Title: TY1A-MR1 (Transposon Ty1-MR1 Gag polyprotein), Saccharomyces cerevisiae

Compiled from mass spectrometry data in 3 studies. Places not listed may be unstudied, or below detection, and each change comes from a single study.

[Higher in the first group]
* 2 h recovery vs YPE growth, wild type — Saccharomyces cerevisiae cells — 2.9x (n=3)

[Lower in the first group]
* tryptophan-lacking vs tryptophan-containing medium, both in hydroxyurea — ymr1∆ inp53∆ mutant Saccharomyces cerevisiae cells — 2.4x (n=3)
* desiccated and rehydrated soluble fraction vs total lysate — clarified lysate of Saccharomyces cerevisiae BY4742 cells from log-phase culture — 3.9x (n=3)